Isochorismatase family protein YecD (yecD), Escherichia coli [P0ADI7]

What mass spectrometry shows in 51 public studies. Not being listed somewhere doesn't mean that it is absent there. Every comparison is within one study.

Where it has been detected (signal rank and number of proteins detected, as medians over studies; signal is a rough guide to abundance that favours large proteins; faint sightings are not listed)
- biofilm | no. 620 of 2100 (2 studies, 390 to 850)
- cultured cells (Escherichia coli with Escherichia phage hildybeyeler) | no. 740 of 2400 (1 study)
- cultured cells (Escherichia coli with Piromyces finnis) | no. 670 of 1600 (1 study)
- cultured cells (Escherichia coli with Eggerthella lenta) | no. 680 of 1300 (1 study)
- cultured cells | no. 860 of 1900 (45 studies, middle half 660 to 1000)
- adhered cells | no. 710 of 1000 (1 study)
- cultured cells (Escherichia coli with Escherichia virus T7) | no. 1200 of 2700 (1 study)

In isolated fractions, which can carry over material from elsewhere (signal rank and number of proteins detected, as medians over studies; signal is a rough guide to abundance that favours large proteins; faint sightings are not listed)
- cultured cells, insoluble fraction | no. 400 of 2200 (1 study)
- cultured cells, soluble fraction | no. 450 of 2100 (1 study)

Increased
- CP4-57 prophage deletion vs wild type, both with pMW118 vector — Escherichia coli BW25113 cultures carrying the pMW118 vector — 1.6x (n=3)
- ssrA deletion vs wild type, both with pMW118 vector — Escherichia coli BW25113 cultures carrying the pMW118 vector — 1.5x (n=3)
- ssrA deletion vs wild type, mid-log in LB — Escherichia coli MG1655 cultures — 1.5x (n=3)
- nitroxoline-resistant mutant M1 vs wild type — Escherichia coli ATCC 25922 grown to early stationary phase in Mueller-Hinton broth — 8.2x (n=4)
- nitroxoline-resistant mutant M10 vs wild type — Escherichia coli ATCC 25922 grown to early stationary phase in Mueller-Hinton broth — 4x (n=4)
- tolC ybjP double deletion vs wild type, exponential phase — Escherichia coli BW25113 cells grown in Mueller Hinton broth, exponential phase — 1.6x (n=3)
- Resc4 expression vs natural metC expression — soluble fraction of E. coli delta metC cells grown in minimal medium to stationary phase — 2.6x (n=3)
- tsp deletion vs wild type — Escherichia coli K-12 MG1655 cells in late stationary phase LB culture — 2x (n=3)

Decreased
- aerobic vs anaerobic growth, wild type — uropathogenic Escherichia coli CFT073 cells grown in MOPS glucose minimal medium — 1.7x (n=3)